**Felis catus TTC38 (Tetratricopeptide repeat protein 38)**

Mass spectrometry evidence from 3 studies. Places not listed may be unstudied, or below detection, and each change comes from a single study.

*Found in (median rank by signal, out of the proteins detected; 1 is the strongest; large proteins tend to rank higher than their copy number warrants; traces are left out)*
renal cortex; no. 310 of 2600 (1 study)
renal medulla; no. 330 of 2400 (1 study)
connective tissue; no. 700 of 1800 (1 study)
skeletal muscle; no. 900 of 2100 (1 study)
blood serum; no. 970 of 1600 (1 study)